## tprb Nucleoprotein TPR in Danio rerio [Q5RI09]

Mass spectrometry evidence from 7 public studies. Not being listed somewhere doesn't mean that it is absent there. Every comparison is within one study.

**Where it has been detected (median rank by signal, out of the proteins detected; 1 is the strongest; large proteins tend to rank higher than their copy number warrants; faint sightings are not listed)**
* sperm: #280 of 4700 (1 study)
* atrium: #1100 of 5300 (1 study)
* PAC2 cells: #1400 of 6400 (1 study)
* ventricle: #1500 of 5000 (1 study)
* liver: #1700 of 5200 (1 study)
* larval trunk: #2000 of 5700 (1 study)
* endothelial cells: #1300 of 2000 (1 study)
* eye: #1900 of 2700 (1 study)